Ckb (Creatine kinase B-type), Mus musculus (entries 1 to 299 of 599)

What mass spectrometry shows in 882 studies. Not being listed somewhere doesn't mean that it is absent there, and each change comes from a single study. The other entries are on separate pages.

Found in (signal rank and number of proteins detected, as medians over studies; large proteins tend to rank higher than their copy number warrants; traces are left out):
spinal cord neural stem cells | #1 of 5400 (1 study)
midbrain | #1 of 5100 (1 study)
spinal cord stem cell cultures | #1 of 4900 (1 study)
cortical GFP-negative cells | #3 of 3900 (2 studies, 1 to 5)
astrocytes | #5 of 6800 (2 studies, 1 to 9)
olfactory bulb | #4 of 3600 (3 studies, 3 to 50)
cortico-hippocampal neurons | #5 of 3800 (1 study)
corpus callosum | #6 of 5100 (2 studies)
brain interstitial fluid | #2 of 510 (1 study)
dentate gyrus | #8 of 3800 (2 studies, 4 to 11)
neural retina | #10 of 6200 (2 studies, 8 to 12)
suprachiasmatic nucleus | #5 of 1500 (1 study)
caudate putamen | #5 of 1500 (1 study)
forebrain excitatory neurons | #9 of 4700 (1 study)
frontal cortex | #9 of 4200 (3 studies, 6 to 86)
cortical cultures (Mus musculus with Human alphaherpesvirus 1) | #9 of 4100 (1 study)
embryonic cerebral cortex | #12 of 6200 (2 studies, 11 to 12)
cerebral cortex | #10 of 4400 (16 studies, middle half 7 to 20)
brainstem | #12 of 5000 (2 studies, 7 to 16)
hippocampal neurons | #14 of 7300 (2 studies, 3 to 25)
hippocampal slice culture | #7 of 1800 (1 study)
brain | #12 of 4400 (48 studies, middle half 8 to 22)
Purkinje cells | #9 of 2600 (1 study)
inhibitory forebrain neurons | #11 of 3800 (1 study)
cerebellum | #11 of 3400 (13 studies, middle half 4 to 14)
striatum | #13 of 4700 (11 studies, middle half 7 to 30)
hypothalamus | #12 of 3900 (9 studies, middle half 4 to 12)
ventral mesencephalon | #8 of 1500 (1 study)
thalamus | #16 of 5200 (2 studies, 7 to 24)
nucleus accumbens | #9 of 1700 (4 studies, 1 to 18)
osteoclasts | #13 of 3400 (1 study)
medial forebrain bundle | #9 of 1500 (1 study)
stomach | #22 of 7700 (3 studies, 17 to 41)
hippocampal graft (Homo sapiens with Mus musculus) | #22 of 7600 (1 study)
hippocampus | #16 of 4000 (50 studies, middle half 11 to 24)
hippocampal CA pyramidal cell layer | #16 of 3800 (1 study)
spinal cord | #15 of 3300 (6 studies, 3 to 18)
motor cortex | #13 of 2100 (1 study)
cortical cultures | #15 of 2700 (2 studies, 8 to 22)
large intestine | #25 of 7300 (1 study)
prefrontal cortex | #22 of 5600 (4 studies, 10 to 110)
circle of Willis | #19 of 4000 (1 study)
peripheral nerve | #17 of 2900 (1 study)
MutuDC cells | #26 of 6400 (1 study)
cone photoreceptors | #11 of 1100 (1 study)
cortical neurons (Mus musculus with West Nile virus) | #25 of 4800 (1 study)
small mesenteric artery | #12 of 1100 (1 study)
dentate gyrus granule cell layer | #23 of 3700 (1 study)
ventral tegmental area | #22 of 3200 (1 study)
microglia | #30 of 6000 (9 studies, middle half 13 to 42)
retina | #22 of 3000 (16 studies, middle half 14 to 27)
neocortex | #28 of 5100 (1 study)
late 2-cell embryo | #30 of 5200 (2 studies)
late 1-cell embryo | #31 of 5200 (2 studies, 30 to 32)
medial prefrontal cortex | #21 of 2400 (1 study)
forebrain | #30 of 4700 (2 studies, 6 to 55)
sciatic nerve | #33 of 5500 (6 studies, 23 to 96)
dorsal root ganglion | #44 of 7900 (3 studies, 41 to 83)
cochlea | #18 of 1300 (1 study)
primary neurons | #36 of 5000 (2 studies, 10 to 62)
cortical neurons | #37 of 4900 (9 studies, middle half 16 to 47)
mixed forebrain culture | #31 of 3300 (1 study)
full-grown oocytes | #31 of 3200 (2 studies, 30 to 32)
cecum | #37 of 4200 (1 study)
cortex | #29 of 2500 (5 studies, 5 to 32)
MII oocytes | #36 of 3800 (4 studies, 28 to 43)
rod photoreceptors | #20 of 1100 (1 study)
cultured microglia | #54 of 7000 (1 study)
cortical astrocytes | #43 of 3900 (2 studies, 2 to 84)
germinal vesicle oocytes | #42 of 3800 (2 studies, 37 to 48)
oocytes and preimplantation embryos | #36 of 2600 (1 study)
small intestine | #51 of 5200 (3 studies, 38 to 190)
mini-oocytes | #56 of 6000 (1 study)
blastocyst | #49 of 4200 (5 studies, 16 to 78)
middle cerebral artery | #26 of 1100 (1 study)
brain endothelial cells | #44 of 3100 (7 studies, 15 to 210)
neural stem cells | #50 of 3600 (4 studies, 1 to 520)
colon | #50 of 3400 (11 studies, middle half 42 to 64)
gonadal white adipocytes | #76 of 7600 (1 study)
8-cell embryo | #38 of 1900 (4 studies, 25 to 58)
bone marrow-derived macrophages | #53 of 3600 (13 studies, middle half 41 to 73)
pluripotent stem cells | #77 of 7000 (1 study)
morula | #46 of 2400 (4 studies, 27 to 66)
cultured hippocampal neurons | #65 of 4400 (1 study)
pancreatic beta cells | #52 of 2700 (2 studies, 39 to 64)
4-cell embryo | #44 of 1700 (4 studies, 29 to 54)
1-cell embryo | #48 of 2000 (2 studies, 44 to 52)
intestine | #85 of 6000 (4 studies, 46 to 440)
γδT17 cells | #86 of 6100 (1 study)
calvarial osteoblasts | #77 of 4800 (1 study)
2-cell embryo | #48 of 1800 (2 studies, 47 to 50)
embryo head | #100 of 7400 (1 study)
bone marrow-derived macrophages (Mus musculus with Mycobacterium avium) | #55 of 2100 (1 study)
ileum (Mus musculus with Schistosoma mansoni) | #41 of 1100 (1 study)
metaphase II oocytes | #51 of 1600 (1 study)
superior mesenteric artery | #63 of 2400 (1 study)
ileum | #54 of 1600 (3 studies, 27 to 350)
gastruloids | #98 of 5000 (1 study)
jejunum | #94 of 4500 (4 studies, 39 to 770)
J774A.1 cells | #110 of 5900 (1 study)
cancer-associated fibroblasts | #110 of 5500 (1 study)
intestinal juice | #28 of 360 (1 study)
cardiac outflow tract | #120 of 6200 (1 study)
somatosensory cortex | #24 of 250 (1 study)
preosteoclasts | #110 of 5600 (1 study)
colon (Mus musculus with Citrobacter rodentium) | #120 of 4700 (1 study)
peritoneal macrophages | #140 of 6800 (1 study)
prostate | #96 of 3100 (2 studies, 77 to 120)
macrophages | #140 of 5500 (2 studies, 88 to 180)
nucleus pulposus | #130 of 4300 (1 study)
splenic red pulp macrophages | #170 of 6400 (1 study)
oocytes | #99 of 2000 (8 studies, middle half 65 to 110)
cerebrospinal fluid | #69 of 900 (8 studies, middle half 54 to 92)
BMA3.1A7 cells | #180 of 5500 (1 study)
humerus | #38 of 240 (1 study)
IMG microglial cells | #220 of 7700 (2 studies, 190 to 240)
aorta | #140 of 2800 (6 studies, 67 to 190)
lens | #150 of 3100 (2 studies, 120 to 180)
dorsal root ganglion macrophages | #120 of 1900 (1 study)
B16-F10 cells | #230 of 7400 (1 study)
gastric epithelial cells | #190 of 4400 (1 study)
CGR8 cells | #220 of 6000 (1 study)
cerebral microvessels | #140 of 2300 (1 study)
thoracic aorta | #200 of 4400 (2 studies, 120 to 280)
peritoneal exudate cells | #210 of 4700 (1 study)
pancreatic islets | #230 of 5500 (7 studies, 150 to 530)
seminal vesicle | #74 of 560 (1 study)
embryonic stem cells | #230 of 4900 (26 studies, middle half 89 to 280)
Hoxb8-derived macrophages | #230 of 5100 (2 studies, 220 to 240)
left atrium | #240 of 5300 (2 studies, 210 to 260)
intestinal dendritic cells | #79 of 580 (1 study)
immortalized bone marrow-derived macrophages | #220 of 4400 (5 studies, 120 to 570)
right atrium | #260 of 5500 (2 studies, 220 to 290)
epididymal white adipose tissue | #240 of 4800 (5 studies, 200 to 570)
ovary | #290 of 6900 (2 studies, 280 to 290)
glomeruli | #340 of 9700 (1 study)
RAW264.7 cells | #220 of 3800 (6 studies, 120 to 460)
paw skin | #300 of 6900 (2 studies, 270 to 320)
intestinal organoids | #240 of 4600 (3 studies, 63 to 550)
aortic root | #180 of 2400 (1 study)
RAW264.7 cells (Mus musculus with Streptococcus suis) | #200 of 2800 (1 study)
visceral adipose tissue | #300 of 6300 (2 studies, 170 to 430)
proximal colon | #290 of 5900 (1 study)
cortical projection neurons | #140 of 1400 (1 study)
intestinal smooth muscle | #120 of 960 (1 study)
distal colon | #310 of 6000 (1 study)
aortic arch | #160 of 1700 (3 studies, 78 to 190)
lung | #280 of 5000 (21 studies, middle half 230 to 380)
granulosa cells | #230 of 3200 (1 study)
neural progenitor cells | #200 of 2400 (3 studies, 3 to 2800)
gonadal adipose tissue | #330 of 6400 (1 study)
C2C12 myotubes | #260 of 3700 (4 studies, 100 to 580)
lung fibroblasts | #380 of 7100 (1 study)
tenocytes | #370 of 6200 (1 study)
spleen | #380 of 6300 (12 studies, middle half 230 to 510)
subcutaneous white adipose tissue | #390 of 6100 (3 studies, 300 to 600)
embryonic heart ventricle | #110 of 500 (1 study)
TtT/GF cells | #230 of 2000 (1 study)
head | #400 of 5800 (1 study)
pericytes | #370 of 5000 (1 study)
B16 cells | #400 of 5600 (1 study)
muscle | #330 of 3500 (1 study)
heart infarct border zone | #300 of 2900 (1 study)
neuroblastoma tumor | #510 of 8200 (2 studies, 380 to 650)
subcutaneous adipose tissue | #450 of 6200 (2 studies, 240 to 660)
cecal submucosal edema | #260 of 2100 (1 study)
tendon | #310 of 3000 (2 studies, 310 to 320)
periodontal ligament | #130 of 500 (1 study)
kidney (Mus musculus with Mouse kidney parvovirus) | #270 of 2100 (1 study)
left ventricle | #420 of 4700 (6 studies, 280 to 780)
right ventricle | #420 of 4800 (4 studies, 290 to 840)
lung tumor | #430 of 5000 (2 studies, 240 to 620)
spinal cord macrophages | #560 of 8400 (1 study)
iKras PDAC cells | #450 of 5100 (1 study)
pancreas | #550 of 7000 (3 studies, 310 to 2400)
lens fiber cells | #330 of 2300 (1 study)
heart left ventricle | #370 of 2900 (7 studies, 170 to 1100)
lung adenocarcinoma cells | #520 of 5500 (1 study)
carotid artery | #120 of 300 (1 study)
kidney glomerulus | #660 of 8800 (1 study)
muscle stem cells | #540 of 5900 (2 studies, 460 to 620)
N9 microglia | #570 of 6300 (1 study)
pancreatic ductal adenocarcinoma xenograft (Homo sapiens with Mus musculus) | #390 of 2800 (1 study)
diaphragm | #570 of 6100 (1 study)
cardiomyocytes | #320 of 1800 (3 studies, 250 to 430)
adipose tissue | #600 of 6500 (1 study)
brown adipose tissue | #460 of 3800 (12 studies, middle half 360 to 560)
forepaw | #450 of 3500 (1 study)
bone marrow | #510 of 4400 (4 studies, 300 to 1300)
tail tendon | #370 of 2300 (1 study)
Th17 cells | #530 of 4600 (2 studies, 460 to 600)
heart | #460 of 3400 (36 studies, middle half 340 to 510)
embryo | #590 of 5400 (2 studies, 47 to 1100)
reprogrammed hepatocytes | #530 of 3800 (1 study)
mesangial cells | #500 of 3500 (1 study)
glomerulus | #570 of 4200 (5 studies, 180 to 1100)
T-cell blasts | #580 of 4100 (1 study)
C2C12 cells | #700 of 6100 (2 studies, 590 to 810)
gonadal white adipose tissue | #300 of 1000 (1 study)
pulmonary artery smooth muscle cells | #450 of 2200 (1 study)
thymus | #860 of 7800 (3 studies, 410 to 1200)
back skin | #590 of 3600 (1 study)
flexor digitorum brevis muscle | #400 of 1700 (1 study)
glomerular endothelial cells | #640 of 4000 (1 study)
Renca cells | #310 of 920 (1 study)
CD4+ T cells | #800 of 6100 (9 studies, middle half 340 to 1200)
peritoneal mast cells | #710 of 4700 (1 study)
sperm | #680 of 4200 (3 studies, 570 to 740)
MIN6 cells | #800 of 5600 (2 studies, 580 to 1000)
bEnd.3 cells | #780 of 5300 (2 studies, 650 to 920)
skin | #560 of 2600 (4 studies, 390 to 760)
trachea | #390 of 1300 (1 study)
activated CD4+ T cells | #750 of 4600 (2 studies, 700 to 800)
soleus muscle | #650 of 3500 (8 studies, middle half 540 to 730)
amniotic fluid | #260 of 530 (1 study)
calvaria | #760 of 4600 (1 study)
back skin dermis | #490 of 1900 (1 study)
monocytic MDSCs | #490 of 1900 (1 study)
lymph node fibroblastic reticular cells | #600 of 2800 (1 study)
renal proximal tubule cells | #520 of 2000 (1 study)
sublingual gland | #740 of 3900 (1 study)
mast cells | #980 of 6600 (1 study)
bone marrow-derived dendritic cells (Mus musculus with Murine coronavirus) | #620 of 2600 (1 study)
C2C12 myoblasts | #520 of 1700 (1 study)
cardiac endothelial cells | #590 of 2100 (1 study)
bone marrow-derived dendritic cells | #680 of 2900 (2 studies, 540 to 820)
naive CD4+ T cells | #750 of 3500 (4 studies, 570 to 850)
alveolar type 2 cells | #790 of 3700 (1 study)
femur | #790 of 3700 (2 studies, 200 to 1400)
anterior presomitic mesoderm | #1100 of 7500 (1 study)
somites | #1100 of 7500 (1 study)
bronchoalveolar lavage fluid | #430 of 1100 (3 studies, 87 to 450)
skeletal muscle | #770 of 3200 (16 studies, middle half 620 to 1000)
muscle-tendon junction | #790 of 3400 (1 study)
primary myoblasts | #970 of 5000 (2 studies, 920 to 1000)
intestinal epithelial cells | #1200 of 7300 (1 study)
intestinal crypts | #860 of 3800 (2 studies, 290 to 1400)
Th2 cells | #1200 of 7200 (2 studies, 1000 to 1400)
tibialis anterior muscle | #650 of 2000 (3 studies, 570 to 990)
testis | #1100 of 5200 (9 studies, middle half 850 to 1300)
MH22a cells | #1200 of 6300 (1 study)
colonic mucus | #590 of 1500 (1 study)
small intestine epithelium | #1000 of 4200 (2 studies, 810 to 1200)
liver sinusoidal endothelial cells | #1200 of 6500 (1 study)
posterior presomitic mesoderm | #1400 of 7400 (1 study)
blood plasma | #490 of 960 (5 studies, 210 to 870)
rectus femoris muscle | #830 of 2700 (1 study)
lymph node T cells | #1300 of 7000 (1 study)
forearm bone | #1300 of 6400 (1 study)
embryonic fibroblasts | #1200 of 5500 (23 studies, middle half 550 to 2000)
pancreatic epithelial cells | #1200 of 5400 (1 study)
muscle satellite cells | #860 of 2700 (1 study)
kidney | #1200 of 5200 (20 studies, middle half 860 to 1600)
gastrocnemius muscle | #950 of 3100 (6 studies, 30 to 1600)
abscess interface (Mus musculus with Staphylococcus aureus) | #800 of 2200 (1 study)
pelvis | #1400 of 6100 (1 study)
ear dermis | #770 of 2000 (1 study)
intestinal crypt (Paneth cell-enriched) | #550 of 1000 (1 study)
lung endothelial cells | #530 of 900 (1 study)
Paneth cells (Mus musculus with Salmonella enterica) | #1200 of 4600 (1 study)
Paneth cells | #1200 of 4600 (1 study)
small cell lung cancer cells | #1400 of 5700 (1 study)
extensor digitorum longus muscle | #1100 of 3400 (2 studies, 670 to 1400)
cytotoxic T cells | #1500 of 6600 (5 studies, 1100 to 3400)
submandibular gland | #1100 of 3900 (1 study)
immortalized macrophages | #1100 of 3400 (2 studies, 78 to 2100)
skeletal muscle endothelial cells | #530 of 810 (1 study)
synovial fluid | #830 of 2000 (1 study)
intestinal villus | #610 of 1000 (1 study)
skin fibroblasts | #1400 of 5400 (1 study)
liver-recruited macrophages | #1300 of 4600 (1 study)
cornea | #640 of 1000 (2 studies, 560 to 730)
spermatogonia | #1700 of 7300 (1 study)
kidney abscess (Mus musculus with Staphylococcus aureus) | #940 of 2100 (1 study)
liver | #1500 of 5100 (75 studies, middle half 1200 to 1900)
fetal liver HSPCs | #1300 of 3800 (1 study)
podocytes | #1300 of 3500 (1 study)
splenic CD4+ T cells | #880 of 1700 (1 study)
kidney cortex | #920 of 1800 (1 study)
mammary xenograft tumor (Homo sapiens with Mus musculus) | #2000 of 8100 (1 study)
colon crypt stem cells | #930 of 1600 (1 study)
fibroblasts | #2100 of 7900 (1 study)
retinal progenitor cells | #1600 of 4700 (1 study)
quadriceps muscle | #1300 of 3100 (3 studies, 1000 to 1800)
T cells | #2000 of 6100 (3 studies, 1100 to 2800)
BV-2 cells | #2000 of 6100 (4 studies, 930 to 3400)
CD8+ T cells | #2200 of 6800 (12 studies, middle half 1700 to 2500)
saliva | #1300 of 2200 (1 study)
type II pneumocytes | #1100 of 1600 (1 study)
hematopoietic progenitor cells | #2200 of 6600 (1 study)
lineage-negative bone marrow cells | #1800 of 4000 (1 study)
colon epithelial cells | #2200 of 5800 (4 studies, 1200 to 2500)
LLC cells | #2300 of 5500 (1 study)
induced regulatory T cells | #1900 of 3800 (1 study)
blood basophils | #1900 of 3700 (1 study)
blood progenitor cells | #3000 of 8300 (1 study)
reticulocytes | #1600 of 2500 (1 study)
round spermatids | #2400 of 5200 (1 study)
lung neutrophils | #2100 of 3800 (1 study)